## Oryza sativa Os02g0308400 (Os02g0308400 protein)

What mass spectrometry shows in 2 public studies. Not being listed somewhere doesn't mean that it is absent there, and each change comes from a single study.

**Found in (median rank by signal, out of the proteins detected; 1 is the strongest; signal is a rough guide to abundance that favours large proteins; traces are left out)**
shoot  no. 1200 of 4300 (1 study)
shoot (Oryza sativa with Rhizoctonia solani)  no. 1200 of 4300 (1 study)
seedling  no. 2000 of 4200 (1 study)

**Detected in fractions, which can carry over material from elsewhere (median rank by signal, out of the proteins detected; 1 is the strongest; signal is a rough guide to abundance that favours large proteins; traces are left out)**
shoot, extracellular vesicles  no. 280 of 3900 (1 study)
shoot, extracellular vesicles (Oryza sativa with Rhizoctonia solani)  no. 590 of 3300 (1 study)